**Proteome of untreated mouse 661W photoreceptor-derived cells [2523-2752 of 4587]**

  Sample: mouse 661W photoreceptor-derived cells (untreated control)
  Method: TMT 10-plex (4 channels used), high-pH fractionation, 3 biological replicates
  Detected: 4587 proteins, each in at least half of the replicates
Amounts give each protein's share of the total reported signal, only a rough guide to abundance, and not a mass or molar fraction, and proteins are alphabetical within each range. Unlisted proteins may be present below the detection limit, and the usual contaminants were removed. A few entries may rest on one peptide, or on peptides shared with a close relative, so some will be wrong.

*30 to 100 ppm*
Gene	Protein id
2210010C04Rik	Q9CPN9
Aaas	P58742
Aamdc	Q8R0P4
Acox3	Q9EPL9
Adam9	A0A140LHU0
Aebp1	Q640N1
Ahr	P30561
Akap13	E9Q394
Akr1e2	Q9DCT1
Akt3	Q9WUA6
Als2	Q920R0
Ankrd17	Q99NH0
Ano6	A0A2I3BPX3
Apaf1	O88879
Appl1	Q8K3H0
Arfgef1	G3X9K3
Arfgef2	A2A5R2
Arfip2	Q8K221
Arl2	Q9D0J4
Arl6	O88848
Armh3	Q6PD19
Armt1	A6H630
Aspscr1	Q8VBT9
Atad1	Q9D5T0
Ate1	A0A1L1SQ41
Atp13a1	Q9EPE9
Atp5if1	O35143
Bcl2	P10417
Bcl2l1	Q64373
Ccar2	Q8VDP4
Ccdc47	Q9D024
Ccdc51	Q3URS9
Ccz1	Q8C1Y8
Cd151	O35566
Cd248	Q91V98
Cda	P56389
Cdc123	Q8CII2
Cdc42bpa	Q3UU96
Cdk9	Q99J95
Cdkn2a	Q64364
Cep97	Q9CZ62
Cherp	Q8CGZ0
Chm	Q9QXG2
Chmp7	Q8R1T1
Chuk	Q60680
Cnot3	Q8K0V4
Cog7	A0A0R4J0Q9
Col4a2	P08122
Col5a1	O88207
Comp	Q9R0G6
Cox7c	P17665
Ctdp1	Q7TSG2
Ctr9	Q62018
Ctsc	P97821
Cyld	Q80TQ2
Cyth3	O08967
Dhcr24	Q8VCH6
Dhodh	O35435
Dhrs4	Q99LB2
Dhx9	O70133
Dimt1	Q9D0D4
Dnaaf10	Q8BGF3
Dnajc24	Q91ZF0
Dnph1	Q80VJ3
Dvl3	Q61062
Dynlt1	P51807
Dyrk1a	Q61214
Eef1a2	P62631
Emb	P21995
Emc7	Q9EP72
Epb41l1	A2AUK8
Epdr1	Q99M71
Eps8	Q08509
Exosc6	Q8BTW3
Exosc9	Q9JHI7
F3	P20352
Fam107b	A0A2I3BR29
Fam162a	Q9D6U8
Fam234a	Q8C0Z1
Fam50a	Q9WV03
Fam91a1	Q3UVG3
Fam98a	Q3TJZ6
Fau	P62862
Flot1	O08917
Fryl	F8VQ05
Gale	Q8R059
Git1	Q68FF6
Glmn	Q8BZM1
Gna11	P21278
Gnpat	P98192
Gnpnat1	Q9JK38
Gosr1	O88630
Gtf2e1	Q9D0D5
Gtf2f1	Q3THK3
Hddc2	Q3SXD3
Hmox1	P14901
Hsf1	A0A075F5C6
Ifit3	Q64345
Ifitm3	Q9CQW9
Igsf8	Q8R366
Impdh1	P50096
Inmt	P40936
Ipo11	Q8K2V6
Iqcb1	Q8BP00
Iqsec1	Q8R0S2
Iws1	Q8C1D8
Jpt1	P97825
Kirrel1	Q80W68
Klc3	Q91W40
Lama5	Q61001
Lars2	Q8VDC0
Lin7c	O88952
Lmcd1	Q8VEE1
Luc7l3	Q5SUF2
Lypla2	Q9WTL7
M6pr	P24668
Mab21l1	O70299
Maged1	Q9QYH6
Map1lc3b	M0QWC2
Marchf5	Q3KNM2
Mavs	Q8VCF0
Mcc	E9PWI3
Mcrip1	Q3UGS4
Mea1	Q64327
Metap1	Q8BP48
Micall2	Q3TN34
Mlh1	Q9JK91
Mmab	Q9D273
Mrpl11	Q9CQF0
Mrpl28	Q9D1B9
Mrtfb	G3X8R8
Myef2	Q8C854
Ncdn	Q9Z0E0
Ncor2	Q9WU42
Ndufa9	Q9DC69
Ndufs3	Q9DCT2
Ndufs4	E9QPX3
Ndufv2	Q9D6J6
Necap1	Q9CR95
Nfu1	Q9QZ23
Nop56	Q9D6Z1
Nudt12	Q9DCN1
Otud7b	B2RUR8
Pbk	Q9JJ78
Pde12	Q3TIU4
Pdpr	Q7TSQ8
Pdzd8	B9EJ80
Peak1	Q69Z38
Pef1	Q8BFY6
Pex5	O09012
Pfdn1	Q9CWM4
Pik3cb	Q8BTI9
Polr2h	Q923G2
Ppif	Q99KR7
Ppp1cb	P62141
Ppp2r5b	Q6PD28
Prkar2a	Q8K1M3
Prkca	Q4VA93
Prpf4	Q9DAW6
Psmb8	P28063
Psmg2	Q9EST4
Ptpn13	Q64512
Pxk	Q8BX57
Rab31	Q921E2
Rab8b	P61028
Rabl6	Q5U3K5
Rap2c	Q8BU31
Rb1cc1	Q9ESK9
Rbm39	Q8VH51
Rcor1	Q8CFE3
Rgl3	Q3UYI5
Rhot1	Q8BG51
Rnaseh2a	Q9CWY8
Rngtt	O55236
Rpl36a	P83882
Rprd1a	Q8VDS4
Scarf2	P59222
Sccpdh	Q8R127
Sdcbp	O08992
Sdf2l1	Q9ESP1
Sf3a3	Q9D554
Sgtb	Q8VD33
Sh3d19	Q91X43
Siae	P70665
Sin3a	Q60520
Slc1a4	O35874
Slc27a3	O88561
Slc29a1	Q9JIM1
Slc6a6	O35316
Slc7a6os	Q7TPE5
Smndc1	Q8BGT7
Smpd4	Q6ZPR5
Snrpd1	P62315
Spast	Q9QYY8
Spats2	Q8K1N4
Srsf11	E9Q6E5
Supt6h	Q62383
Sympk	Q80X82
Sypl1	O09117
Tapbp	Q9R233
Tatdn1	Q6P8M1
Tbl1xr1	Q8BHJ5
Tcf25	Q8R3L2
Thrap3	Q569Z6
Timm50	Q9D880
Tjap1	Q9DCD5
Tmem106b	Q80X71
Tmem97	Q8VD00
Tmx2	Q9D710
Tpmt	A0A0R4J018
Trim25	Q61510
Trim32	Q8CH72
Trmt112	Q9DCG9
Tsr1	Q5SWD9
Tubg1	P83887
Txndc9	Q9CQ79
Ubap1	Q8BH48
Ubap2	Q91VX2
Ufsp2	Q99K23
Unk	Q8BL48
Vamp2	P63044
Vapb	Q9QY76
Vdac3	J3QMG3
Vps25	Q9CQ80
Vps50	Q8CI71
Vti1b	O88384
Wdr5	P61965
Xpnpep3	B7ZMP1
Yju2	Q9D6J3
Zwint	Q9CQU5